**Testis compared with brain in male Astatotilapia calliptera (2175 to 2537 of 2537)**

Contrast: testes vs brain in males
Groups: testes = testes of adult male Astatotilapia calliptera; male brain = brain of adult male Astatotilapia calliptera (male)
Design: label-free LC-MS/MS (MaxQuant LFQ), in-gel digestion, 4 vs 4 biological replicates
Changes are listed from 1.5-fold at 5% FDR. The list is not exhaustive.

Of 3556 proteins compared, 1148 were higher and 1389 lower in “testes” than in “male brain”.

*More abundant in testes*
RRAGC (Ras related GTP binding C) — 2x, 4/4 agree
otub1b (OTU deubiquitinase, ubiquitin al) — 2x, 4/4 agree
cnn3a (calponin 3) — 2x, 4/4 agree
psma1 (proteasome 20S subunit alpha 1) — 2x, 4/4 agree
ndrg1a (protein NDRG1-like) — 2x, 4/4 agree
rab34a (RAB34, member RAS oncogene f) — 2x, 4/4 agree
psma8 (proteasome 20S subunit alpha) — 2x, 4/4 agree
ca8 (carbonic anhydrase VIII) — 2x, 4/4 agree
apmap (adipocyte plasma membrane asso) — 2x, 4/4 agree
adpgk (ADP dependent glucokinase) — 2x, 4/4 agree
fkbp8 (FKBP prolyl isomerase 8) — 2x, 4/4 agree
usp5 (ubiquitin specific peptidase 5) — 2x, 4/4 agree
hspg2 (heparan sulfate proteoglycan 2) — 2x, 4/4 agree
crlf3 (cytokine receptor like factor 3) — 2x, 4/4 agree
wdr61 (WD repeat domain 61) — 2x, 4/4 agree
pepd (peptidase D) — 1.9x, 4/4 agree
elavl1a (ELAV-like protein 1) — 1.9x, 4/4 agree
arcn1b (archain 1) — 1.9x, 4/4 agree
zgc:110843 — 1.9x, 4/4 agree
pak2b (p21 (RAC1) activated kinase 2) — 1.9x, 4/4 agree
pgd (phosphogluconate dehydrogenase) — 1.9x, 4/4 agree
ENSACLP00000009141.1 — 1.9x, 4/4 agree
sgta (small glutamine rich tetratric) — 1.9x, 4/4 agree
ncbp2 (nuclear cap binding protein s) — 1.9x, 4/4 agree
rpl31 (ribosomal protein L31) — 1.9x, 4/4 agree
rps15 (ribosomal protein S15) — 1.9x, 4/4 agree
dcps (decapping enzyme, scavenger) — 1.9x, 4/4 agree
hdhd5 (haloacid dehalogenase like hydr) — 1.9x, 4/4 agree
cct8 (chaperonin containing TCP1 sub) — 1.9x, 4/4 agree
psmd14 (proteasome 26S subunit, non-A) — 1.9x, 4/4 agree
G6PD (glucose-6-phosphate dehydrogena) — 1.9x, 4/4 agree
oga (O-GlcNAcase) — 1.9x, 4/4 agree
acadvl (acyl-CoA dehydrogenase very l) — 1.9x, 4/4 agree
ENSACLP00000003941.1 (vacuolar protein sorting-associated protein 26B-li) — 1.9x, 4/4 agree
lsm12b (LSM12 homolog) — 1.9x, 4/4 agree
PSMA6 (proteasome subunit alpha type-6) — 1.9x, 4/4 agree
rpl19 (60S ribosomal protein L19) — 1.9x, 4/4 agree
rps14 (ribosomal protein S14) — 1.9x, 4/4 agree
ENSACLP00000032606.1 (hydroxyacyl-CoA dehydrogenase) — 1.9x, 4/4 agree
npepl1 (aminopeptidase like 1) — 1.9x, 4/4 agree
IDH3A (isocitrate dehydrogenase) — 1.9x, 4/4 agree
canx (calnexin) — 1.9x, 4/4 agree
eci2 (enoyl-CoA delta isomerase 2) — 1.9x, 4/4 agree
sept2 (septin-2) — 1.9x, 4/4 agree
rps4x (ribosomal protein S4 X-linked) — 1.8x, 4/4 agree
dctn1a (dynactin subunit 1-like) — 1.8x, 4/4 agree
gorasp2 (Golgi reassembly-stacking p) — 1.8x, 4/4 agree
strap (serine/threonine kinase recep) — 1.8x, 4/4 agree
vcp (valosin containing protein) — 1.8x, 4/4 agree
suclg2 (succinate-CoA ligase GDP-form) — 1.8x, 4/4 agree
pin4 (peptidylprolyl cis/trans isomera) — 1.8x, 4/4 agree
rpsa (ribosomal protein SA) — 1.8x, 4/4 agree
cacybp (calcyclin binding protein) — 1.8x, 4/4 agree
dbi (acyl-CoA-binding protein-like) — 1.8x, 4/4 agree
sec11a (SEC11 homolog A, signal pepti) — 1.8x, 4/4 agree
SMAP1 (stromal membrane-associated prote) — 1.8x, 4/4 agree
ak2 (adenylate kinase 2) — 1.8x, 4/4 agree
si:dkey-33c12.12 (serine protease HTR) — 1.8x, 4/4 agree
cpox (oxygen-dependent coproporphyr) — 1.8x, 4/4 agree
GHITM (growth hormone inducible trans) — 1.8x, 4/4 agree
tm9sf3 (transmembrane 9 superfamily mem) — 1.8x, 4/4 agree
ENSACLP00000041468.1 (SEC16 homolog A, endoplasmic reticulum export fac) — 1.8x, 4/4 agree
tcp1 (t-complex 1) — 1.8x, 4/4 agree
eif3ha (eukaryotic translation initi) — 1.8x, 4/4 agree
ppp2r5a (protein phosphatase 2 regula) — 1.8x, 4/4 agree
cct4 (chaperonin containing TCP1 subu) — 1.8x, 4/4 agree
tfa (transferrin) — 1.8x, 4/4 agree
psmb6 (proteasome subunit beta type-6-l) — 1.8x, 4/4 agree
ddb1 (damage specific DNA binding protei) — 1.8x, 4/4 agree
mapre1b (microtubule associated protein) — 1.8x, 4/4 agree
wdr82 (WD repeat domain 82) — 1.8x, 4/4 agree
bag6 (large proline-rich protein BAG) — 1.8x, 4/4 agree
tktb (transketolase-like) — 1.8x, 4/4 agree
snrpd3l (small nuclear ribonucleoprote) — 1.8x, 4/4 agree
xrn2 (5-3 exoribonuclease 2) — 1.8x, 4/4 agree
hspd1 (heat shock protein family D () — 1.8x, 4/4 agree
tbc1d17 (TBC1 domain family member 17) — 1.8x, 4/4 agree
arl1 (ADP ribosylation factor like G) — 1.8x, 4/4 agree
hsd17b4 (hydroxysteroid 17-beta dehy) — 1.8x, 4/4 agree
pdcd4a (programmed cell death protein) — 1.8x, 4/4 agree
cct7 (chaperonin containing TCP1, sub) — 1.8x, 4/4 agree
spra (sepiapterin reductase) — 1.7x, 4/4 agree
psmd6 (proteasome 26S subunit, non-AT) — 1.7x, 4/4 agree
BTF3 (basic transcription factor 3) — 1.7x, 4/4 agree
ppa1b (inorganic pyrophosphatase-lik) — 1.7x, 4/4 agree
si:ch211-183d21.1 (uncharacterized LOC) — 1.7x, 4/4 agree
fis1 (fission, mitochondrial 1) — 1.7x, 4/4 agree
snrpb (small nuclear ribonucleoprotein p) — 1.7x, 4/4 agree
ddah2 (N(G),N(G)-dimethylarginine dim) — 1.7x, 4/4 agree
hnrnpaba (heterogeneous nuclear ribon) — 1.7x, 4/4 agree
mat2ab (S-adenosylmethionine synthase) — 1.7x, 4/4 agree
vars1 (valyl-tRNA synthetase 1) — 1.7x, 4/4 agree
cct6a (chaperonin containing TCP1 su) — 1.7x, 4/4 agree
lta4h (leukotriene A4 hydrolase) — 1.7x, 4/4 agree
pigs (phosphatidylinositol glycan an) — 1.7x, 4/4 agree
rpl10a (ribosomal protein L10a) — 1.7x, 4/4 agree
psmd7 (proteasome 26S subunit, non-AT) — 1.7x, 4/4 agree
tagln3b (abhydrolase domain containing) — 1.7x, 4/4 agree
stx18 (syntaxin 18) — 1.7x, 4/4 agree
znrd2 (zinc ribbon domain containing) — 1.7x, 4/4 agree
psmd1 (proteasome 26S subunit, non-A) — 1.7x, 4/4 agree
snrpg (small nuclear ribonucleoprote) — 1.7x, 4/4 agree
rpl36 (ribosomal protein L36) — 1.7x, 4/4 agree
lamp1b (lysosome-associated membrane) — 1.7x, 4/4 agree
eif4g3a (eukaryotic translation initiat) — 1.7x, 4/4 agree
snd1 (staphylococcal nuclease and tu) — 1.7x, 4/4 agree
zgc:152830 (putative aminopeptidase) — 1.7x, 4/4 agree
nudc (nuclear distribution C, dynein) — 1.7x, 4/4 agree
GLO1 (glyoxalase I) — 1.7x, 4/4 agree
vps28 (VPS28 subunit of ESCRT-I) — 1.7x, 4/4 agree
sec13 (SEC13 homolog, nuclear pore and C) — 1.7x, 4/4 agree
chmp3 (charged multivesicular body p) — 1.7x, 4/4 agree
wbp2nl (WBP2 N-terminal like) — 1.7x, 4/4 agree
ENSACLP00000029908.1 (threonine--tRNA ligase, cytoplasmic-like) — 1.7x, 4/4 agree
phb (prohibitin) — 1.7x, 4/4 agree
psmc4 (proteasome 26S subunit, ATPase) — 1.7x, 4/4 agree
eif4a3 (eukaryotic translation initiation) — 1.6x, 4/4 agree
ENSACLP00000013585.1 (CDGSH iron-sulfur domain-containing protein 3, mito) — 1.6x, 4/4 agree
psmd2 (proteasome 26S subunit, non-AT) — 1.6x, 4/4 agree
nipsnap3a (protein NipSnap homolog 3A-li) — 1.6x, 4/4 agree
pccb (propionyl-CoA carboxylase subu) — 1.6x, 4/4 agree
kdsr (3-ketodihydrosphingosine reduct) — 1.6x, 4/4 agree
ppid (peptidylprolyl isomerase D) — 1.6x, 4/4 agree
psmd13 (proteasome 26S subunit, non-ATP) — 1.6x, 4/4 agree
adssl (adenylosuccinate synthetase is) — 1.6x, 4/4 agree
eif4a2 (eukaryotic translation initia) — 1.6x, 4/4 agree
ENSACLP00000009271.1 (ras-related protein Rab-14-like) — 1.6x, 3/3 agree
apip (APAF1 interacting protein) — 1.6x, 4/4 agree
sec31b (protein transport protein Sec3) — 1.6x, 4/4 agree
nudt12 (nudix hydrolase 12) — 1.6x, 4/4 agree
ctbp1 (C-terminal-binding protein 1-l) — 1.6x, 4/4 agree
ptgr2 (prostaglandin reductase 2) — 1.6x, 4/4 agree
vta1 (vesicle trafficking 1) — 1.6x, 4/4 agree
srm (spermidine synthase) — 1.6x, 4/4 agree
rnmt (RNA (guanine-7-) methyltransfe) — 1.6x, 4/4 agree
arl3b (ADP-ribosylation factor-like pro) — 1.6x, 4/4 agree
diabloa (diablo homolog, mitochondri) — 1.6x, 4/4 agree
psmg3 (proteasome assembly chaperone 3) — 1.6x, 4/4 agree
rpl5b (ribosomal protein L5) — 1.6x, 4/4 agree
uchl3 (ubiquitin carboxyl-terminal es) — 1.6x, 4/4 agree
UBQLN4 (ubiquilin 4) — 1.6x, 4/4 agree
psmd12 (proteasome 26S subunit, non-AT) — 1.6x, 4/4 agree
psmc6 (proteasome 26S subunit, ATPas) — 1.6x, 4/4 agree
phf5a (PHD finger protein 5A) — 1.6x, 4/4 agree
zgc:101858 (3-oxoacyl-) — 1.6x, 4/4 agree
eef1b2 (eukaryotic translation elong) — 1.6x, 4/4 agree
cluha (clustered mitochondria homolo) — 1.6x, 4/4 agree
stip1 (stress induced phosphoprotein) — 1.6x, 4/4 agree
rps3a (ribosomal protein S3A) — 1.6x, 4/4 agree
usp10 (ubiquitin specific peptidase 1) — 1.6x, 4/4 agree
psmd8 (proteasome 26S subunit, non-ATPa) — 1.6x, 4/4 agree
eif3g (eukaryotic translation initiat) — 1.6x, 4/4 agree
arfgap2 (ADP ribosylation factor GTPase) — 1.6x, 4/4 agree
cops5 (COP9 signalosome subunit 5) — 1.6x, 4/4 agree
eftud2 (elongation factor Tu GTP bindin) — 1.6x, 4/4 agree
lonp1 (lon peptidase 1, mitochondrial) — 1.6x, 4/4 agree
rars1 (arginyl-tRNA synthetase 1) — 1.6x, 4/4 agree
gart (phosphoribosylglycinamide formy) — 1.5x, 4/4 agree
prrc1 (proline rich coiled-coil 1) — 1.5x, 4/4 agree
rplp0 (ribosomal protein lateral stal) — 1.5x, 4/4 agree
bdh2 (3-hydroxybutyrate dehydrogenase) — 1.5x, 4/4 agree
sec23a (Sec23 homolog A, coat complex I) — 1.5x, 4/4 agree
dpp3 (dipeptidyl peptidase 3) — 1.5x, 4/4 agree
psmc2 (proteasome 26S subunit, ATPase 2) — 1.5x, 4/4 agree
gmps (guanine monophosphate synthase) — 1.5x, 4/4 agree
si:dkey-145c18.3 (nicotinamide phosp) — 1.5x, 4/4 agree
rpap1 (RNA polymerase II associated p) — 1.5x, 4/4 agree
ENSACLP00000033511.1 (eukaryotic translation initiation factor 5A-1-lik) — 1.5x, 4/4 agree
sept15 (septin-7-like) — 1.5x, 4/4 agree
cirbpb (cold inducible RNA binding p) — 1.5x, 4/4 agree
ZADH2 (zinc binding alcohol dehydrog) — 1.5x, 4/4 agree
psmd3 (proteasome 26S subunit, non-ATPase) — 1.5x, 4/4 agree
ENSACLP00000014395.1 (OCIA domain containing 1) — 1.5x, 4/4 agree

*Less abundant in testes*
cadm1a (cell adhesion molecule 1-like) — 1.9x, 4/4 agree
ENSACLP00000033739.1 — 1.9x, 4/4 agree
cnpy3 (canopy FGF signaling regulator) — 1.9x, 2/2 agree
dync1h1 (dynein cytoplasmic 1 heavy) — 1.9x, 4/4 agree
uqcr10 (cytochrome b-c1 complex subun) — 1.9x, 3/3 agree
immt (inner membrane mitochondrial prote) — 1.9x, 4/4 agree
gba2 (glucosylceramidase beta 2) — 1.9x, 4/4 agree
si:dkey-12e7.4 (C-factor-like) — 1.9x, 4/4 agree
rbm4.3 (RNA-binding protein 4B-like) — 1.9x, 4/4 agree
ABR (ABR activator of RhoGEF and GTPa) — 1.9x, 3/3 agree
ifih1 (interferon induced with helica) — 1.9x, 4/4 agree
letm1 (leucine zipper and EF-hand conta) — 1.9x, 4/4 agree
mtfr1l (mitochondrial fission regulat) — 1.9x, 3/3 agree
hnrnpl (heterogeneous nuclear ribonucle) — 1.9x, 4/4 agree
chp1 (calcineurin like EF-hand protei) — 1.9x, 4/4 agree
vti1a (vesicle transport through inter) — 1.9x, 3/3 agree
chchd6b (MICOS complex subunit mic25a-) — 1.9x, 4/4 agree
cptp (ceramide-1-phosphate transfer pro) — 1.9x, 4/4 agree
mtx2 (metaxin 2) — 1.9x, 4/4 agree
vps18 (VPS18 core subunit of CORVET an) — 1.9x, 4/4 agree
abhd16a (abhydrolase domain containi) — 1.9x, 4/4 agree
sdha (succinate dehydrogenase comple) — 1.9x, 4/4 agree
ethe1 (persulfide dioxygenase ETHE1,) — 1.9x, 4/4 agree
blvra (biliverdin reductase A) — 1.9x, 3/3 agree
tmem33 (transmembrane protein 33) — 1.9x, 4/4 agree
cox7a2l (cytochrome c oxidase subunit 7A) — 1.9x, 4/4 agree
ppm1f (protein phosphatase, Mg2+/Mn2+ d) — 1.9x, 4/4 agree
ENSACLP00000024239.1 (tropomyosin alpha-3 chain-like) — 1.9x, 4/4 agree
lrp1ab (low density lipoprotein rece) — 1.9x, 4/4 agree
tfam (transcription factor A, mitocho) — 1.9x, 4/4 agree
mtor (mechanistic target of rapamyci) — 1.9x, 4/4 agree
uqcrfs1 (cytochrome b-c1 complex subunit) — 1.9x, 4/4 agree
nudt9 (nudix hydrolase 9) — 1.9x, 3/3 agree
pnn (pinin, desmosome associated prot) — 1.9x, 3/3 agree
ENSACLP00000002306.1 (protein kinase cAMP-activated catalytic subunit) — 1.9x, 2/2 agree
atg7 (autophagy related 7) — 1.9x, 4/4 agree
dcp1a (decapping mRNA 1A) — 1.9x, 3/3 agree
ENSACLP00000011012.1 (rho-related GTP-binding protein RhoA-D) — 1.9x, 4/4 agree
PDPR (pyruvate dehydrogenase phosphat) — 1.9x, 4/4 agree
mcu (mitochondrial calcium uniporter) — 1.8x, 4/4 agree
hnrnpa3 (heterogeneous nuclear ribon) — 1.8x, 4/4 agree
ENSACLP00000002202.1 (protein phosphatase 1B-like) — 1.8x, 4/4 agree
exoc3 (exocyst complex component 3) — 1.8x, 3/3 agree
hmgn6 (high mobility group nucleosome) — 1.8x, 4/4 agree
eif5 (eukaryotic translation initiatio) — 1.8x, 4/4 agree
ywhaqb (14-3-3 protein zeta-like) — 1.8x, 4/4 agree
gpd2 (glycerol-3-phosphate dehydroge) — 1.8x, 4/4 agree
mpped2a (metallophosphoesterase MPPED2) — 1.8x, 2/2 agree
gtpbp1 (GTP binding protein 1) — 1.8x, 3/3 agree
dmgdh (dimethylglycine dehydrogenase) — 1.8x, 4/4 agree
uba5 (ubiquitin-like modifier activati) — 1.8x, 4/4 agree
pdp1 (pyruvate dehyrogenase phosphata) — 1.8x, 4/4 agree
zgc:136971 (acylamino-acid-releasing) — 1.8x, 4/4 agree
coro7 (mitochondrial import inner memb) — 1.8x, 4/4 agree
ENSACLP00000020135.1 (serine/arginine repetitive matrix protein 2-like) — 1.8x, 2/2 agree
vps36 (vacuolar protein sorting 36 ho) — 1.8x, 4/4 agree
ndufb11 (NADH:ubiquinone oxidoreduct) — 1.8x, 4/4 agree
lrp1aa (low density lipoprotein recep) — 1.8x, 4/4 agree
serbp1b (plasminogen activator inhibi) — 1.8x, 4/4 agree
kctd12b (potassium channel tetrameris) — 1.8x, 4/4 agree
ppp2r2ab (serine/threonine-protein ph) — 1.8x, 4/4 agree
atp5pd (ATP synthase subunit d, mitoc) — 1.8x, 4/4 agree
trappc8 (trafficking protein particl) — 1.8x, 4/4 agree
ncoa5 (nuclear receptor coactivator 5) — 1.8x, 3/3 agree
rab5aa (ras-related protein Rab-5A) — 1.8x, 4/4 agree
cetp (cholesteryl ester transfer protei) — 1.8x, 2/2 agree
SCYL1 (SCY1 like pseudokinase 1) — 1.8x, 2/2 agree
adss2 (adenylosuccinate synthetase is) — 1.8x, 4/4 agree
tomm22 (translocase of outer mitochon) — 1.8x, 4/4 agree
C12orf57 (chromosome 12 open reading) — 1.8x, 4/4 agree
aldh5a1 (aldehyde dehydrogenase 5 fam) — 1.8x, 4/4 agree
alcamb (CD166 antigen homolog) — 1.8x, 4/4 agree
rab2a (RAB2A, member RAS oncogene fa) — 1.8x, 4/4 agree
exoc4 (exocyst complex component 4) — 1.8x, 4/4 agree
ndufb7 (NADH:ubiquinone oxidoreductase) — 1.8x, 4/4 agree
ugp2b (UDP-glucose pyrophosphorylase) — 1.8x, 4/4 agree
lrsam1 (leucine rich repeat and steri) — 1.8x, 4/4 agree
srsf5a (serine and arginine rich spli) — 1.8x, 4/4 agree
tbcd (tubulin folding cofactor D) — 1.8x, 4/4 agree
TRAPPC5 (trafficking protein particle) — 1.8x, 4/4 agree
psd2 (pleckstrin and Sec7 domain cont) — 1.7x, 3/3 agree
COX5B (cytochrome c oxidase subunit 5) — 1.7x, 4/4 agree
gars1 (glycine--tRNA ligase) — 1.7x, 4/4 agree
METTL7A (methyltransferase-like prote) — 1.7x, 4/4 agree
macrod2 (mono-ADP ribosylhydrolase 2) — 1.7x, 4/4 agree
hspa8 (heat shock protein family A (Hs) — 1.7x, 4/4 agree
arfip2b (arfaptin-2-like) — 1.7x, 4/4 agree
rad23aa (UV excision repair protein R) — 1.7x, 4/4 agree
srsf2b (serine/arginine-rich splicing fa) — 1.7x, 3/3 agree
rab10 (RAB10, member RAS oncogene fa) — 1.7x, 4/4 agree
arl6ip1 (ADP ribosylation factor like G) — 1.7x, 4/4 agree
arl2 (ADP ribosylation factor like GT) — 1.7x, 4/4 agree
bcas3 (BCAS3 microtubule associated) — 1.7x, 4/4 agree
AGO3 (protein argonaute-3) — 1.7x, 4/4 agree
hnrnpr (heterogeneous nuclear ribonuc) — 1.7x, 4/4 agree
ENSACLP00000004333.1 (prolyl-tRNA synthetase associated domain-contain) — 1.7x, 4/4 agree
eml1 (echinoderm microtubule-associat) — 1.7x, 4/4 agree
bri3bp (BRI3 binding protein) — 1.7x, 4/4 agree
si:dkey-40c11.2 (si:dkey-40c11.2) — 1.7x, 4/4 agree
DDX5 (probable ATP-dependent RNA helic) — 1.7x, 3/3 agree
ATAD3A (ATPase family AAA domain conta) — 1.7x, 4/4 agree
fam120c (family with sequence similari) — 1.7x, 4/4 agree
ENSACLP00000023023.1 (cell division control protein 42 homolog) — 1.7x, 4/4 agree
vps35l (VPS35 endosomal protein sortin) — 1.7x, 4/4 agree
ldhd (lactate dehydrogenase D) — 1.7x, 4/4 agree
fth1a (ferritin, heavy polypeptide 1a) — 1.7x, 4/4 agree
atp5f1c (ATP synthase F1 subunit gam) — 1.7x, 4/4 agree
calm1b (calmodulin) — 1.7x, 4/4 agree
ENSACLP00000015663.1 (bifunctional protein GlmU-like) — 1.7x, 4/4 agree
dcun1d2a (DCN1-like protein 1) — 1.7x, 4/4 agree
gng12a (guanine nucleotide-binding p) — 1.7x, 4/4 agree
tomm40l (mitochondrial import receptor) — 1.7x, 3/3 agree
ndufaf6 (NADH:ubiquinone oxidoreducta) — 1.7x, 2/2 agree
TRAPPC9 (trafficking protein particle) — 1.7x, 2/2 agree
ENSACLP00000028297.1 — 1.7x, 4/4 agree
prkacaa (cAMP-dependent protein kinas) — 1.7x, 4/4 agree
dnaja2b (DnaJ heat shock protein famil) — 1.7x, 4/4 agree
dnajb6b (DnaJ heat shock protein famil) — 1.7x, 4/4 agree
COQ10A (coenzyme Q-binding protein COQ) — 1.7x, 3/3 agree
samm50 (sorting and assembly machinery) — 1.7x, 4/4 agree
si:dkey-19e4.5 (probable peptidyl-tRN) — 1.7x, 4/4 agree
sars1 (seryl-tRNA synthetase 1) — 1.7x, 4/4 agree
pafah1b1a (platelet activating facto) — 1.6x, 4/4 agree
sirt2 (sirtuin 2) — 1.6x, 4/4 agree
csnk1g2a (casein kinase I) — 1.6x, 2/2 agree
bhmt (betaine--homocysteine S-methyltr) — 1.6x, 4/4 agree
ENSACLP00000029994.1 (guanine nucleotide-binding protein G(I)/G(S)/G(O) s) — 1.6x, 3/3 agree
srsf9 (serine and arginine rich splic) — 1.6x, 4/4 agree
ENSACLP00000004022.1 (ras-related protein Rab-5C) — 1.6x, 3/3 agree
atg5 (autophagy related 5) — 1.6x, 3/3 agree
prep (prolyl endopeptidase-like) — 1.6x, 4/4 agree
PCBD2 (pterin-4 alpha-carbinolamine d) — 1.6x, 3/3 agree
ENSACLP00000030038.1 — 1.6x, 4/4 agree
ENSACLP00000016684.1 (TRPM8 channel-associated factor homolog) — 1.6x, 4/4 agree
metap1 (methionyl aminopeptidase 1) — 1.6x, 4/4 agree
ahsa1b (activator of 90 kDa heat shock) — 1.6x, 3/3 agree
rnf141 (ring finger protein 141) — 1.6x, 3/3 agree
mccc1 (methylcrotonoyl-CoA carboxyla) — 1.6x, 4/4 agree
fam136a (family with sequence similar) — 1.6x, 4/4 agree
cab39 (calcium binding protein 39) — 1.6x, 4/4 agree
VAPB (vesicle-associated membrane pr) — 1.6x, 4/4 agree
micos13 (mitochondrial contact site a) — 1.6x, 4/4 agree
arrb2a (arrestin beta 2) — 1.6x, 4/4 agree
cab39l (calcium-binding protein 39-li) — 1.6x, 4/4 agree
sdhdb (succinate dehydrogenase comple) — 1.6x, 4/4 agree
uqcc1 (ubiquinol-cytochrome-c reductase c) — 1.6x, 4/4 agree
OGDH (2-oxoglutarate dehydrogenase, m) — 1.6x, 4/4 agree
ENSACLP00000009145.1 (protein phosphatase 2 catalytic subunit beta) — 1.6x, 4/4 agree
gatd1 (glutamine amidotransferase like) — 1.6x, 4/4 agree
akap8l (A-kinase anchor protein 8-lik) — 1.6x, 4/4 agree
ENSACLP00000030645.1 (catenin beta-1-like) — 1.6x, 4/4 agree
ACYP1 (acylphosphatase 1) — 1.6x, 4/4 agree
prdx3 (peroxiredoxin 3) — 1.6x, 4/4 agree
ENSACLP00000015741.1 (serine/threonine-protein phosphatase 2A 55 kDa r) — 1.6x, 4/4 agree
atp5md (ATP synthase membrane subunit DA) — 1.6x, 4/4 agree
vps26b (VPS26, retromer complex compo) — 1.6x, 4/4 agree
arpc5b (actin related protein 2/3 co) — 1.6x, 4/4 agree
cpt2 (carnitine palmitoyltransferase) — 1.6x, 4/4 agree
apoa2 (apolipoprotein A-II) — 1.6x, 4/4 agree
gss (glutathione synthetase) — 1.6x, 4/4 agree
ALDH6A1 (methylmalonate-semialdehyde de) — 1.6x, 4/4 agree
AP2A2 (AP-2 complex subunit alpha-2) — 1.6x, 4/4 agree
PCYOX1L (prenylcysteine oxidase 1 lik) — 1.6x, 4/4 agree
pdcd6ip (programmed cell death 6 inte) — 1.6x, 4/4 agree
camk1b (calcium/calmodulin-dependent) — 1.6x, 4/4 agree
OSCP1 (organic solute carrier partner) — 1.6x, 4/4 agree
ralgapa1 (Ral GTPase activating prote) — 1.6x, 4/4 agree
cs (citrate synthase) — 1.6x, 4/4 agree
TRAPPC2B (trafficking protein particl) — 1.6x, 4/4 agree
lgals3a (galectin-3-like) — 1.6x, 4/4 agree
timm50 (translocase of inner mitochond) — 1.6x, 4/4 agree
gabarapb (GABA type A receptor-associa) — 1.5x, 4/4 agree
aldh4a1 (aldehyde dehydrogenase 4 family) — 1.5x, 4/4 agree
pafah1b3 (platelet-activating factor) — 1.5x, 4/4 agree
dctn5 (dynactin subunit 5) — 1.5x, 4/4 agree
coq6 (coenzyme Q6, monooxygenase) — 1.5x, 4/4 agree
pitpnb (phosphatidylinositol transfer) — 1.5x, 4/4 agree
nrbp1 (nuclear receptor-binding prote) — 1.5x, 4/4 agree
tgm1l1 (transglutaminase 1) — 1.5x, 4/4 agree
prdx5 (peroxiredoxin 5) — 1.5x, 4/4 agree
C20orf27 (chromosome 3 C20orf27 homolo) — 1.5x, 4/4 agree
ENSACLP00000005103.1 (oxysterol binding protein) — 1.5x, 4/4 agree
ralgapb (Ral GTPase activating protei) — 1.5x, 4/4 agree
ago2 (argonaute RISC catalytic compon) — 1.5x, 4/4 agree
ENSACLP00000039881.1 (cystatin-B-like) — 1.5x, 4/4 agree
atp6ap2 (ATPase H+ transporting acces) — 1.5x, 4/4 agree
tbcb (tubulin folding cofactor B) — 1.5x, 4/4 agree
PAFAH1B1 (lissencephaly-1 homolog B-) — 1.5x, 4/4 agree
armt1 (acidic residue methyltransfera) — 1.5x, 4/4 agree
gdi2 (rab GDP dissociation inhibitor beta) — 1.5x, 4/4 agree